## ANXA8L1 – Annexin, Gallus gallus

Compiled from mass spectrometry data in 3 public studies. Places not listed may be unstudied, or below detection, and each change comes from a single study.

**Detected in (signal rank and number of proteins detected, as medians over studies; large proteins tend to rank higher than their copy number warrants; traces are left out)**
* bursa of Fabricius (Gallus gallus with Reticuloendotheliosis virus)	no. 1200 of 5600 (1 study)

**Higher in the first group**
* day 15 vs day 1 of chondrogenic culture — chondrogenic micromass cultures from chicken embryonic limb bud chondroprogenitor cells — 3.8× (n=3)
* day 6 vs day 1 of chondrogenic culture — chondrogenic micromass cultures from chicken embryonic limb bud chondroprogenitor cells — 4× (n=3)

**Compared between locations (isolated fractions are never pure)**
* migrasomes (collagen) vs cell body — Gallus gallus embryo cells — 1.7× lower (n=3)
* migrasomes (trypsin) vs cell body — Gallus gallus embryo cells — 2.1× lower (n=2)